## MAGEB3, Melanoma-associated antigen B3, Homo sapiens [O15480]

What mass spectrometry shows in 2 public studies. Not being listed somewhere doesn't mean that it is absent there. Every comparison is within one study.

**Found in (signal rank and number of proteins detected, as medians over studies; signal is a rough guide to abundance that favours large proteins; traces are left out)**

- testis  #320 of 2000 (1 study)
- C-33 A cells  #410 of 1400 (1 study)

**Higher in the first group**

- Sertoli cell only syndrome vs obstructive azoospermia with normal spermatogenesis [formalin-fixed paraffin-embedded testis biopsies from men with azoospermia]: 3× (n=9)